**Proteome of pooled slow-twitch (type I) fibers from human vastus lateralis before training (rows 1–307 of 2154)**

Single fibers were dissected from freeze-dried vastus lateralis biopsies of healthy, untrained young men. Each fiber was typed by dot-blotting for slow (MHC I) or fast (MHC II) myosin heavy chain, and fibers of the same type from one biopsy were pooled for label-free proteomics. These pools are the slow-twitch (type I) fibers sampled before a 12-week endurance training programme.

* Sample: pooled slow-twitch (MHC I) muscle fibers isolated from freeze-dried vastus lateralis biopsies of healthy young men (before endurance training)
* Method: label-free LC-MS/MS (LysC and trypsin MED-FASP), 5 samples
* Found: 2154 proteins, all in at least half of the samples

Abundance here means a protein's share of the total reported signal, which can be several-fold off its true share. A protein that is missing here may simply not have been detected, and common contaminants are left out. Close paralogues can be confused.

| Rank | Gene name | Protein | Share (%) | Detected in |
| --- | --- | --- | --- | --- |
| 1 | MYH7 | Myosin-7 | 20 | 5/5 |
| 2 | TTN | Titin | 12 | 5/5 |
| 3 | ACTA1 | Actin, alpha skeletal muscle | 4.3 | 5/5 |
| 4 | NEB | Nebulin | 2.9 | 5/5 |
| 5 | ACTN2 | Alpha-actinin-2 | 2.9 | 5/5 |
| 6 | CKM | Creatine kinase M-type | 1.9 | 5/5 |
| 7 | MYL3 | Myosin light chain 3 | 1.7 | 5/5 |
| 8 | MB | Myoglobin | 1.5 | 5/5 |
| 9 | MYL2 | Myosin regulatory light chain 2, ventricular/cardiac muscle isoform | 1.5 | 5/5 |
| 10 | FLNC | Filamin-C | 1.4 | 5/5 |
| 11 | MYBPC1 | Myosin-binding protein C, slow-type | 1.4 | 5/5 |
| 12 | TNNT1 | Troponin T, slow skeletal muscle | 1.2 | 5/5 |
| 13 | ALDOA | Fructose-bisphosphate aldolase A | 1.2 | 5/5 |
| 14 | TNNI1 | Troponin I, slow skeletal muscle | 1 | 5/5 |
| 15 | CA3 | Carbonic anhydrase 3 | 0.98 | 5/5 |
| 16 | ATP5F1B | ATP synthase F(1) complex subunit beta, mitochondrial | 0.96 | 5/5 |
| 17 | MYOM2 | Myomesin-2 | 0.85 | 5/5 |
| 18 | TPM2 | Tropomyosin beta chain | 0.84 | 5/5 |
| 19 | TPM3 | Tropomyosin alpha-3 chain | 0.82 | 5/5 |
| 20 | GAPDH | Glyceraldehyde-3-phosphate dehydrogenase | 0.8 | 5/5 |
| 21 | PYGM | Glycogen phosphorylase, muscle form | 0.79 | 5/5 |
| 22 | MYL1 | Myosin light chain 1/3, skeletal muscle isoform | 0.72 | 5/5 |
| 23 | ENO3 | Beta-enolase | 0.69 | 5/5 |
| 24 | TPM1 | Tropomyosin 1 | 0.68 | 5/5 |
| 25 | PKM | Pyruvate kinase PKM | 0.68 | 5/5 |
| 26 | FHL1 | Four and a half LIM domains protein 1 | 0.6 | 5/5 |
| 27 | TPI1 | Triosephosphate isomerase | 0.56 | 5/5 |
| 28 | PLEC | Plectin | 0.55 | 5/5 |
| 29 | TNNC1 | Troponin C, slow skeletal and cardiac muscles | 0.55 | 5/5 |
| 30 | MYH2 | Myosin-2 | 0.55 | 5/5 |
| 31 | ATP5F1A | ATP synthase F(1) complex subunit alpha, mitochondrial | 0.52 | 5/5 |
| 32 | MYOM1 | Myomesin-1 | 0.51 | 5/5 |
| 33 | DES | Desmin | 0.5 | 5/5 |
| 34 | CKMT2 | Creatine kinase S-type, mitochondrial | 0.49 | 5/5 |
| 35 | CRYAB | Alpha-crystallin B chain | 0.49 | 5/5 |
| 36 | ATP2A2 | Sarcoplasmic/endoplasmic reticulum calcium ATPase 2 | 0.48 | 5/5 |
| 37 | HSPB1 | Heat shock protein beta-1 | 0.38 | 5/5 |
| 38 | CASQ1 | Calsequestrin-1 | 0.37 | 5/5 |
| 39 | MYH1 | Myosin-1 | 0.37 | 5/5 |
| 40 | SLC25A4 | ADP/ATP translocase 1 | 0.35 | 5/5 |
| 41 | LDB3 | LIM domain-binding protein 3 | 0.33 | 5/5 |
| 42 | OBSCN | Obscurin | 0.33 | 5/5 |
| 43 | PGAM2 | Phosphoglycerate mutase 2 | 0.29 | 5/5 |
| 44 | HSPB6 | Heat shock protein beta-6 | 0.29 | 5/5 |
| 45 | MYOZ1 | Myozenin-1 | 0.28 | 5/5 |
| 46 | IDH2 | Isocitrate dehydrogenase [NADP], mitochondrial | 0.26 | 5/5 |
| 47 | KLHL41 | Kelch-like protein 41 | 0.26 | 5/5 |
| 48 | PGK1 | Phosphoglycerate kinase 1 | 0.25 | 5/5 |
| 49 | MDH2 | Malate dehydrogenase, mitochondrial | 0.24 | 5/5 |
| 50 | GOT1 | Aspartate aminotransferase, cytoplasmic | 0.24 | 5/5 |
| 51 | ACO2 | Aconitate hydratase, mitochondrial | 0.24 | 5/5 |
| 52 | MYOM3 | Myomesin-3 | 0.23 | 5/5 |
| 53 | PDLIM5 | PDZ and LIM domain protein 5 | 0.21 | 5/5 |
| 54 | MYH3 | Myosin-3 | 0.21 | 5/5 |
| 55 | HSPA8 | Heat shock cognate 71 kDa protein | 0.21 | 5/5 |
| 56 | MDH1 | Malate dehydrogenase, cytoplasmic | 0.21 | 5/5 |
| 57 | TPM4 | Tropomyosin alpha-4 chain | 0.21 | 5/5 |
| 58 | FABP3 | Fatty acid-binding protein, heart | 0.2 | 5/5 |
| 59 | HSPG2 | Basement membrane-specific heparan sulfate proteoglycan core protein | 0.19 | 5/5 |
| 60 | MYL11 | Myosin regulatory light chain 11 | 0.18 | 5/5 |
| 61 | UQCRC1 | Cytochrome b-c1 complex subunit 1, mitochondrial | 0.18 | 5/5 |
| 62 | UQCRC2 | Cytochrome b-c1 complex subunit 2, mitochondrial | 0.18 | 5/5 |
| 63 | PEBP1 | Phosphatidylethanolamine-binding protein 1 | 0.17 | 5/5 |
| 64 | MYL5 | Myosin light chain 5 | 0.17 | 5/5 |
| 65 | PFKM | ATP-dependent 6-phosphofructokinase, muscle type | 0.16 | 5/5 |
| 66 | AGL | Glycogen debranching enzyme | 0.16 | 5/5 |
| 67 | PRDX6 | Peroxiredoxin-6 | 0.16 | 5/5 |
| 68 | GOT2 | Aspartate aminotransferase, mitochondrial | 0.16 | 5/5 |
| 69 | MYOT | Myotilin | 0.16 | 5/5 |
| 70 | AK1 | Adenylate kinase isoenzyme 1 | 0.15 | 5/5 |
| 71 | EEF1A2 | Elongation factor 1-alpha 2 | 0.15 | 5/5 |
| 72 | MYL6B | Myosin light chain 6B | 0.14 | 5/5 |
| 73 | S100A1 | Protein S100-A1 | 0.14 | 5/5 |
| 74 | HADHA | Trifunctional enzyme subunit alpha, mitochondrial | 0.14 | 5/5 |
| 75 | PDLIM3 | PDZ and LIM domain protein 3 | 0.14 | 5/5 |
| 76 | SYNM | Synemin | 0.14 | 5/5 |
| 77 | MT-CO2 | Cytochrome c oxidase subunit 2 | 0.13 | 5/5 |
| 78 | PGM1 | Phosphoglucomutase-1 | 0.13 | 5/5 |
| 79 | PRDX2 | Peroxiredoxin-2 | 0.13 | 5/5 |
| 80 | CFL2 | Cofilin-2 | 0.12 | 5/5 |
| 81 | VDAC1 | Non-selective voltage-gated ion channel VDAC1 | 0.12 | 5/5 |
| 82 | ACADVL | Very long-chain specific acyl-CoA dehydrogenase, mitochondrial | 0.12 | 5/5 |
| 83 | OGDH | 2-oxoglutarate dehydrogenase complex component E1 | 0.11 | 5/5 |
| 84 | TRIM72 | Tripartite motif-containing protein 72 | 0.11 | 5/5 |
| 85 | TUBB4B | Tubulin beta-4B chain | 0.11 | 5/5 |
| 86 | NDUFS1 | NADH-ubiquinone oxidoreductase 75 kDa subunit, mitochondrial | 0.11 | 5/5 |
| 87 | IMMT | MICOS complex subunit MIC60 | 0.11 | 5/5 |
| 88 | HSPA1A | Heat shock 70 kDa protein 1A/1B | 0.11 | 5/5 |
| 89 | PDHA1 | Pyruvate dehydrogenase E1 component subunit alpha, somatic form, mitochondrial | 0.11 | 5/5 |
| 90 | RYR1 | Ryanodine receptor 1 | 0.11 | 5/5 |
| 91 | COL6A3 | Collagen alpha-3(VI) chain | 0.1 | 5/5 |
| 92 | YWHAG | 14-3-3 protein gamma | 0.1 | 5/5 |
| 93 | TUBA1B | Tubulin alpha-1B chain | 0.1 | 5/5 |
| 94 | CS | Citrate synthase, mitochondrial | 0.1 | 5/5 |
| 95 | GPI | Glucose-6-phosphate isomerase | 0.099 | 5/5 |
| 96 | LDHA | L-lactate dehydrogenase A chain | 0.093 | 5/5 |
| 97 | ANXA6 | Annexin A6 | 0.092 | 5/5 |
| 98 | ENO1 | Alpha-enolase | 0.092 | 5/5 |
| 99 | VIM | Vimentin | 0.09 | 5/5 |
| 100 | ACAT1 | Acetyl-CoA acetyltransferase, mitochondrial | 0.09 | 5/5 |
| 101 | GYS1 | Glycogen [starch] synthase, muscle | 0.088 | 5/5 |
| 102 | BIN1 | Myc box-dependent-interacting protein 1 | 0.088 | 5/5 |
| 103 | CASQ2 | Calsequestrin-2 | 0.086 | 5/5 |
| 104 | COX5A | Cytochrome c oxidase subunit 5A, mitochondrial | 0.086 | 5/5 |
| 105 | H3-3A/H3C15/H3C1/… | Histone H3.3 | 0.085 | 5/5 |
| 106 | IGHG1 | Immunoglobulin heavy constant gamma 1 | 0.084 | 5/5 |
| 107 | DMD | Dystrophin | 0.082 | 5/5 |
| 108 | ANKRD2 | Ankyrin repeat domain-containing protein 2 | 0.081 | 5/5 |
| 109 | HSPB7 | Heat shock protein beta-7 | 0.081 | 5/5 |
| 110 | UQCRFS1/UQCRFS1P1 | Cytochrome b-c1 complex subunit Rieske, mitochondrial | 0.081 | 5/5 |
| 111 | YWHAE | 14-3-3 protein epsilon | 0.08 | 5/5 |
| 112 | COX4I1 | Cytochrome c oxidase subunit 4 isoform 1, mitochondrial | 0.08 | 5/5 |
| 113 | HADHB | Trifunctional enzyme subunit beta, mitochondrial | 0.08 | 5/5 |
| 114 | SMYD1 | Histone-lysine N-methyltransferase SMYD1 | 0.079 | 5/5 |
| 115 | DDX23 | Probable ATP-dependent RNA helicase DDX23 | 0.079 | 5/5 |
| 116 | APOBEC2 | C->U-editing enzyme APOBEC-2 | 0.078 | 5/5 |
| 117 | ATP5F1C | ATP synthase F(1) complex subunit gamma, mitochondrial | 0.078 | 5/5 |
| 118 | MYOZ2 | Myozenin-2 | 0.076 | 5/5 |
| 119 | SOD2 | Superoxide dismutase [Mn], mitochondrial | 0.075 | 5/5 |
| 120 | CYCS | Cytochrome c | 0.075 | 5/5 |
| 121 | COQ9 | Ubiquinone biosynthesis protein COQ9, mitochondrial | 0.075 | 5/5 |
| 122 | LDHB | L-lactate dehydrogenase B chain | 0.074 | 5/5 |
| 123 | PARK7 | Parkinson disease protein 7 | 0.073 | 5/5 |
| 124 | UGP2 | UTP--glucose-1-phosphate uridylyltransferase | 0.073 | 5/5 |
| 125 | UBC | Ubiquitin-60S ribosomal protein L40 | 0.073 | 5/5 |
| 126 | PRDX1 | Peroxiredoxin-1 | 0.073 | 5/5 |
| 127 | SDHA | Succinate dehydrogenase [ubiquinone] flavoprotein subunit, mitochondrial | 0.072 | 5/5 |
| 128 | NDUFS3 | NADH dehydrogenase [ubiquinone] iron-sulfur protein 3, mitochondrial | 0.072 | 5/5 |
| 129 | AKR1B1 | Aldo-keto reductase family 1 member B1 | 0.071 | 5/5 |
| 130 | SOD1 | Superoxide dismutase [Cu-Zn] | 0.069 | 5/5 |
| 131 | ACTN3 | Alpha-actinin-3 | 0.067 | 5/5 |
| 132 | HBD | Hemoglobin subunit delta | 0.066 | 5/5 |
| 133 | SRL | Sarcalumenin | 0.066 | 5/5 |
| 134 | HSP90AA1 | Heat shock protein HSP 90-alpha | 0.066 | 5/5 |
| 135 | SYNPO2 | Synaptopodin-2 | 0.066 | 5/5 |
| 136 | TNNC2 | Troponin C, skeletal muscle | 0.064 | 5/5 |
| 137 | MYBPC2 | Myosin-binding protein C, fast-type | 0.064 | 5/5 |
| 138 | TMOD4 | Tropomodulin-4 | 0.063 | 5/5 |
| 139 | COL6A1 | Collagen alpha-1(VI) chain | 0.063 | 5/5 |
| 140 | HADH | Hydroxyacyl-coenzyme A dehydrogenase, mitochondrial | 0.062 | 5/5 |
| 141 | GSTM2 | Glutathione S-transferase Mu 2 | 0.062 | 5/5 |
| 142 | NNT | NAD(P) transhydrogenase, mitochondrial | 0.062 | 5/5 |
| 143 | NIPSNAP2 | Protein NipSnap homolog 2 | 0.062 | 5/5 |
| 144 | ATP5PB | ATP synthase peripheral stalk subunit b, mitochondrial | 0.062 | 5/5 |
| 145 | GPD1 | Glycerol-3-phosphate dehydrogenase [NAD(+)], cytoplasmic | 0.061 | 5/5 |
| 146 | DLAT | Dihydrolipoyllysine-residue acetyltransferase component of pyruvate dehydrogenase complex, mitochondrial | 0.06 | 5/5 |
| 147 | ECH1 | Delta(3,5)-Delta(2,4)-dienoyl-CoA isomerase, mitochondrial | 0.06 | 5/5 |
| 148 | FHL3 | Four and a half LIM domains protein 3 | 0.06 | 5/5 |
| 149 | PDHB | Pyruvate dehydrogenase E1 component subunit beta, mitochondrial | 0.06 | 5/5 |
| 150 | ATP5PD | ATP synthase peripheral stalk subunit d, mitochondrial | 0.059 | 5/5 |
| 151 | FH | Fumarate hydratase, mitochondrial | 0.058 | 5/5 |
| 152 | RTN2 | Reticulon-2 | 0.057 | 5/5 |
| 153 | CRAT | Carnitine O-acetyltransferase | 0.057 | 5/5 |
| 154 | HRC | Sarcoplasmic reticulum histidine-rich calcium-binding protein | 0.057 | 5/5 |
| 155 | XIRP1 | Xin actin-binding repeat-containing protein 1 | 0.057 | 5/5 |
| 156 | CYC1 | Cytochrome c1, heme protein, mitochondrial | 0.056 | 5/5 |
| 157 | MCMBP | Mini-chromosome maintenance complex-binding protein | 0.056 | 4/5 |
| 158 | FTH1 | Ferritin heavy chain | 0.056 | 5/5 |
| 159 | LAMB2 | Laminin subunit beta-2 | 0.054 | 5/5 |
| 160 | TNNT3 | Troponin T, fast skeletal muscle | 0.053 | 5/5 |
| 161 | CA1 | Carbonic anhydrase 1 | 0.052 | 5/5 |
| 162 | COX5B | Cytochrome c oxidase subunit 5B, mitochondrial | 0.052 | 5/5 |
| 163 | TF | Serotransferrin | 0.051 | 5/5 |
| 164 | APOA1 | Apolipoprotein A-I | 0.05 | 5/5 |
| 165 | VCP | Transitional endoplasmic reticulum ATPase | 0.05 | 5/5 |
| 166 | HSPA2 | Heat shock-related 70 kDa protein 2 | 0.049 | 5/5 |
| 167 | NDUFV1 | NADH dehydrogenase [ubiquinone] flavoprotein 1, mitochondrial | 0.049 | 5/5 |
| 168 | ACADM | Medium-chain specific acyl-CoA dehydrogenase, mitochondrial | 0.049 | 5/5 |
| 169 | CYB5R1 | NADH-cytochrome b5 reductase 1 | 0.049 | 5/5 |
| 170 | SLC25A12 | Electrogenic aspartate/glutamate antiporter SLC25A12, mitochondrial | 0.048 | 5/5 |
| 171 | UQCRB | Cytochrome b-c1 complex subunit 7 | 0.048 | 5/5 |
| 172 | BLVRB | Flavin reductase (NADPH) | 0.048 | 5/5 |
| 173 | HSPA9 | Stress-70 protein, mitochondrial | 0.048 | 5/5 |
| 174 | SUCLG1 | Succinate--CoA ligase [ADP/GDP-forming] subunit alpha, mitochondrial | 0.048 | 5/5 |
| 175 | FBP2 | Fructose-1,6-bisphosphatase isozyme 2 | 0.047 | 5/5 |
| 176 | VCL | Vinculin | 0.046 | 5/5 |
| 177 | LMNA | Prelamin-A/C | 0.046 | 5/5 |
| 178 | AMPD1 | AMP deaminase 1 | 0.046 | 5/5 |
| 179 | LAMA2 | Laminin subunit alpha-2 | 0.045 | 5/5 |
| 180 | TNNI2 | Troponin I, fast skeletal muscle | 0.045 | 5/5 |
| 181 | H2BC14/H2BC15/H2BC9/… | Histone H2B type 1-M | 0.045 | 5/5 |
| 182 | COL6A2 | Collagen alpha-2(VI) chain | 0.045 | 5/5 |
| 183 | ACTN4 | Alpha-actinin-4 | 0.044 | 5/5 |
| 184 | SYNPO2L | Synaptopodin 2-like protein | 0.044 | 5/5 |
| 185 | COX6B1 | Cytochrome c oxidase subunit 6B1 | 0.044 | 5/5 |
| 186 | ETFA | Electron transfer flavoprotein subunit alpha, mitochondrial | 0.044 | 5/5 |
| 187 | ECHS1 | Enoyl-CoA hydratase, mitochondrial | 0.043 | 5/5 |
| 188 | VDAC2 | Non-selective voltage-gated ion channel VDAC2 | 0.043 | 5/5 |
| 189 | HSPD1 | 60 kDa heat shock protein, mitochondrial | 0.043 | 5/5 |
| 190 | ACOT1 | Acyl-coenzyme A thioesterase 1 | 0.043 | 5/5 |
| 191 | TCAP | Telethonin | 0.042 | 5/5 |
| 192 | CA2 | Carbonic anhydrase 2 | 0.042 | 5/5 |
| 193 | GATD3 | Glutamine amidotransferase-like class 1 domain-containing protein 3, mitochondrial | 0.041 | 5/5 |
| 194 | EEF2 | Elongation factor 2 | 0.04 | 5/5 |
| 195 | VDAC3 | Non-selective voltage-gated ion channel VDAC3 | 0.04 | 5/5 |
| 196 | PADI2 | Protein-arginine deiminase type-2 | 0.04 | 5/5 |
| 197 | GYG1 | Glycogenin-1 | 0.04 | 5/5 |
| 198 | DLD | Dihydrolipoyl dehydrogenase, mitochondrial | 0.039 | 5/5 |
| 199 | PHB1 | Prohibitin 1 | 0.039 | 5/5 |
| 200 | MYH9 | Myosin-9 | 0.039 | 5/5 |
| 201 | LMCD1 | LIM and cysteine-rich domains protein 1 | 0.038 | 5/5 |
| 202 | DSP | Desmoplakin | 0.038 | 5/5 |
| 203 | ATP5F1D | ATP synthase F(1) complex subunit delta, mitochondrial | 0.038 | 5/5 |
| 204 | MAP4 | Microtubule-associated protein | 0.038 | 5/5 |
| 205 | NDUFS2 | NADH dehydrogenase [ubiquinone] iron-sulfur protein 2, mitochondrial | 0.037 | 5/5 |
| 206 | ALDH1A1 | Aldehyde dehydrogenase 1A1 | 0.037 | 5/5 |
| 207 | COQ8A | Atypical kinase COQ8A, mitochondrial | 0.037 | 5/5 |
| 208 | SLC25A3 | Solute carrier family 25 member 3 | 0.036 | 5/5 |
| 209 | MYH4 | Myosin-4 | 0.036 | 5/5 |
| 210 | AHNAK | Neuroblast differentiation-associated protein AHNAK | 0.035 | 5/5 |
| 211 | DECR1 | 2,4-dienoyl-CoA reductase [(3E)-enoyl-CoA-producing], mitochondrial | 0.035 | 5/5 |
| 212 | TUFM | Elongation factor Tu, mitochondrial | 0.035 | 5/5 |
| 213 | CMBL | Carboxymethylenebutenolidase homolog | 0.035 | 5/5 |
| 214 | CAT | Catalase | 0.035 | 5/5 |
| 215 | ANXA2 | Annexin A2 | 0.035 | 5/5 |
| 216 | H4C1 | Histone H4 | 0.034 | 5/5 |
| 217 | IGHA1 | Immunoglobulin heavy constant alpha 1 | 0.034 | 5/5 |
| 218 | ACTG1 | Actin, cytoplasmic 2 | 0.034 | 5/5 |
| 219 | LGALS1 | Galectin-1 | 0.033 | 5/5 |
| 220 | PLCL1 | Inactive phospholipase C-like protein 1 | 0.033 | 5/5 |
| 221 | HSP90AB1 | Heat shock protein HSP 90-beta | 0.033 | 5/5 |
| 222 | LAMC1 | Laminin subunit gamma-1 | 0.032 | 5/5 |
| 223 | PRKAR2A | cAMP-dependent protein kinase type II-alpha regulatory subunit | 0.032 | 5/5 |
| 224 | SDHB | Succinate dehydrogenase [ubiquinone] iron-sulfur subunit, mitochondrial | 0.032 | 5/5 |
| 225 | NDUFS8 | NADH dehydrogenase [ubiquinone] iron-sulfur protein 8, mitochondrial | 0.032 | 5/5 |
| 226 | PREP | Prolyl endopeptidase | 0.032 | 5/5 |
| 227 | SERPINA1 | Alpha-1-antitrypsin | 0.032 | 5/5 |
| 228 | KLHL40 | Kelch-like protein 40 | 0.031 | 5/5 |
| 229 | COL1A1 | Collagen alpha-1(I) chain | 0.031 | 5/5 |
| 230 | ACSL1 | Long-chain-fatty-acid--CoA ligase 1 | 0.031 | 5/5 |
| 231 | PNISR | Arginine/serine-rich protein PNISR | 0.03 | 3/5 |
| 232 | YWHAZ | 14-3-3 protein zeta/delta | 0.03 | 5/5 |
| 233 | ALDOC | Fructose-bisphosphate aldolase C | 0.03 | 5/5 |
| 234 | NDRG2 | Protein NDRG2 | 0.03 | 5/5 |
| 235 | UBA1 | Ubiquitin-like modifier-activating enzyme 1 | 0.03 | 5/5 |
| 236 | ATP2A1 | Sarcoplasmic/endoplasmic reticulum calcium ATPase 1 | 0.03 | 5/5 |
| 237 | MACROD1 | ADP-ribose glycohydrolase MACROD1 | 0.029 | 5/5 |
| 238 | MT-CO3 | Cytochrome c oxidase subunit 3 | 0.029 | 5/5 |
| 239 | ACAA2 | 3-ketoacyl-CoA thiolase, mitochondrial | 0.029 | 5/5 |
| 240 | COL1A2 | Collagen alpha-2(I) chain | 0.029 | 5/5 |
| 241 | P4HB | Protein disulfide-isomerase | 0.029 | 5/5 |
| 242 | PRDX3 | Thioredoxin-dependent peroxide reductase, mitochondrial | 0.029 | 5/5 |
| 243 | H0YH47 |  | 0.029 | 5/5 |
| 244 | CAVIN1 | Caveolae-associated protein 1 | 0.028 | 5/5 |
| 245 | ECI1 | Enoyl-CoA delta isomerase 1, mitochondrial | 0.028 | 5/5 |
| 246 | CKB | Creatine kinase B-type | 0.028 | 5/5 |
| 247 | CSRP3 | Cysteine and glycine-rich protein 3 | 0.028 | 5/5 |
| 248 | RTN4 | Reticulon-4 | 0.028 | 5/5 |
| 249 | CALM2 | Calmodulin | 0.028 | 5/5 |
| 250 | NDUFA5 | NADH dehydrogenase [ubiquinone] 1 alpha subcomplex subunit 5 | 0.028 | 5/5 |
| 251 | AK3 | GTP:AMP phosphotransferase AK3, mitochondrial | 0.028 | 5/5 |
| 252 | S100A9 | Protein S100-A9 | 0.027 | 5/5 |
| 253 | DLST | Dihydrolipoyllysine-residue succinyltransferase component of 2-oxoglutarate dehydrogenase complex, mitochondrial | 0.027 | 5/5 |
| 254 | ETFB | Electron transfer flavoprotein subunit beta | 0.027 | 5/5 |
| 255 | HINT1 | Adenosine 5'-monophosphoramidase HINT1 | 0.027 | 5/5 |
| 256 | IDI2 | Isopentenyl-diphosphate delta-isomerase 2 | 0.027 | 5/5 |
| 257 | LTF | Lactotransferrin | 0.027 | 5/5 |
| 258 | BAG3 | BAG family molecular chaperone regulator 3 | 0.026 | 5/5 |
| 259 | COL4A2 | Collagen alpha-2(IV) chain | 0.026 | 5/5 |
| 260 | MYOZ3 | Myozenin-3 | 0.026 | 5/5 |
| 261 | ADSS1 | Adenylosuccinate synthetase isozyme 1 | 0.026 | 5/5 |
| 262 | GPT | Alanine aminotransferase 1 | 0.025 | 5/5 |
| 263 | PRKAR1A | cAMP-dependent protein kinase type I-alpha regulatory subunit | 0.025 | 5/5 |
| 264 | ESD | S-formylglutathione hydrolase | 0.025 | 5/5 |
| 265 | NPEPPS | Puromycin-sensitive aminopeptidase | 0.025 | 5/5 |
| 266 | YBX3 | Y-box-binding protein 3 | 0.025 | 5/5 |
| 267 | CAPZA2 | F-actin-capping protein subunit alpha-2 | 0.025 | 5/5 |
| 268 | DCN | Decorin | 0.024 | 5/5 |
| 269 | WDR1 | WD repeat-containing protein 1 | 0.024 | 5/5 |
| 270 | COL4A1 | Collagen alpha-1(IV) chain | 0.024 | 5/5 |
| 271 | AAMDC | Mth938 domain-containing protein | 0.024 | 5/5 |
| 272 | CAPZB | F-actin-capping protein subunit beta | 0.023 | 5/5 |
| 273 | IGKC | Immunoglobulin kappa constant | 0.023 | 5/5 |
| 274 | GSTP1 | Glutathione S-transferase P | 0.023 | 5/5 |
| 275 | NT5C3A | Cytosolic 5'-nucleotidase 3A | 0.023 | 5/5 |
| 276 | EEF1G | Elongation factor 1-gamma | 0.023 | 5/5 |
| 277 | GDI2 | Rab GDP dissociation inhibitor beta | 0.023 | 5/5 |
| 278 | NRAP | Nebulin-related-anchoring protein | 0.022 | 5/5 |
| 279 | SUCLA2 | Succinate--CoA ligase [ADP-forming] subunit beta, mitochondrial | 0.022 | 5/5 |
| 280 | ACTN1 | Alpha-actinin-1 | 0.022 | 5/5 |
| 281 | AZGP1 | Zinc-alpha-2-glycoprotein | 0.022 | 5/5 |
| 282 | PHPT1 | 14 kDa phosphohistidine phosphatase | 0.022 | 5/5 |
| 283 | NACA | Nascent polypeptide-associated complex subunit alpha, muscle-specific form | 0.022 | 5/5 |
| 284 | ATP5MF | ATP synthase F(0) complex subunit f, mitochondrial | 0.022 | 5/5 |
| 285 | SYPL2 | Synaptophysin-like protein 2 | 0.022 | 5/5 |
| 286 | DBI | Acyl-CoA-binding protein | 0.022 | 5/5 |
| 287 | ACADS | Short-chain specific acyl-CoA dehydrogenase, mitochondrial | 0.022 | 5/5 |
| 288 | SLC25A11 | Mitochondrial 2-oxoglutarate/malate carrier protein | 0.022 | 5/5 |
| 289 | NDUFA8 | NADH dehydrogenase [ubiquinone] 1 alpha subcomplex subunit 8 | 0.021 | 5/5 |
| 290 | DPYSL3 | Dihydropyrimidinase-related protein 3 | 0.021 | 5/5 |
| 291 | TUBA4A | Tubulin alpha-4A chain | 0.021 | 5/5 |
| 292 | HP | Haptoglobin | 0.021 | 5/5 |
| 293 | GBE1 | 1,4-alpha-glucan-branching enzyme | 0.021 | 5/5 |
| 294 | CHCHD3 | MICOS complex subunit MIC19 | 0.021 | 5/5 |
| 295 | ANXA7 | Annexin A7 | 0.021 | 5/5 |
| 296 | SPTB | Spectrin beta chain, erythrocytic | 0.02 | 5/5 |
| 297 | ATP5IF1 | ATPase inhibitor, mitochondrial | 0.02 | 5/5 |
| 298 | HSPA6/HSPA7 | Heat shock 70 kDa protein 6 | 0.02 | 5/5 |
| 299 | HAGH | Hydroxyacylglutathione hydrolase, mitochondrial | 0.02 | 5/5 |
| 300 | DYSF | Dysferlin | 0.02 | 5/5 |
| 301 | EIF5A/EIF5AL1 | Eukaryotic translation initiation factor 5A-1 | 0.02 | 5/5 |
| 302 | MYH13 | Myosin-13 | 0.02 | 5/5 |
| 303 | PFN1 | Profilin-1 | 0.02 | 5/5 |
| 304 | ETFDH | Electron transfer flavoprotein-ubiquinone oxidoreductase, mitochondrial | 0.02 | 5/5 |
| 305 | HHATL | Protein-cysteine N-palmitoyltransferase HHAT-like protein | 0.02 | 5/5 |
| 306 | NDUFA13 | NADH dehydrogenase [ubiquinone] 1 alpha subcomplex subunit 13 | 0.02 | 5/5 |
| 307 | CORO6 | Coronin-6 | 0.02 | 5/5 |

The top of the list is dominated by sarcomeric proteins in slow-fiber isoforms, including MYH7, MYL3, MYL2, TNNT1, TNNI1 and TNNC1, with myoglobin and mitochondrial ATP synthase subunits also high, as expected for oxidative fibers. The very large proteins titin and nebulin rank near the top because they are genuine major components of the sarcomere. Fibers were dissected from whole biopsies, so plasma proteins carried over from blood are also detected.